# ampD (1,6-anhydro-N-acetylmuramyl-L-alanine amidase AmpD) in Escherichia coli

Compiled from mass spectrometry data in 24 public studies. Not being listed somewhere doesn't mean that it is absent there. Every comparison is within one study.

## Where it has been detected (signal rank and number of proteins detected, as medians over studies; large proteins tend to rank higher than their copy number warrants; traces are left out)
- cultured cells; rank 1400 of 2200 (20 studies, middle half 1100 to 1600)
- biofilm; rank 1500 of 2400 (1 study)
- cultured cells (Escherichia coli with Escherichia phage hildybeyeler); rank 1500 of 2400 (1 study)
- cultured cells (Escherichia coli with Escherichia virus T7); rank 1900 of 2700 (1 study)

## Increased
- aerobic vs anaerobic growth, wild type, in Escherichia coli K-12 MG1655 cells grown in MOPS glucose minimal medium: 1.7× (n=3)

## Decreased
- editing-deficient IleRS vs wild-type IleRS, both with clpB deletion and valine added, in Escherichia coli K-12 cells: 1.9× (n=4)
- editing-deficient IleRS vs wild-type IleRS, both with clpB deletion and norvaline added, in Escherichia coli K-12 cells: 2.1× (n=4)
- valine added vs no addition, editing-deficient IleRS with clpB deletion, in Escherichia coli K-12 cells: 1.9× (n=4)
- norvaline added vs no addition, editing-deficient IleRS with clpB deletion, in Escherichia coli K-12 cells: 2× (n=4); this study has 2 more such comparisons